rplI, Large ribosomal subunit protein bL9 in Enterococcus faecalis [Q839Y6]

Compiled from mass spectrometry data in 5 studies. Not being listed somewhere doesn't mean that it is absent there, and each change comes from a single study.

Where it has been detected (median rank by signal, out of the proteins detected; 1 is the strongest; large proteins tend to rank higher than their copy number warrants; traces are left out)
- cultured cells — #110 of 1700 (3 studies, 100 to 180)
- biofilm (Proteus mirabilis with Enterococcus faecalis) — #330 of 5000 (1 study)

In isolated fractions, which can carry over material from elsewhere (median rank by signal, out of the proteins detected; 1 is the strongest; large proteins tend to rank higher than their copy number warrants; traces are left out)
- cultured cells, soluble fraction — #200 of 1500 (1 study)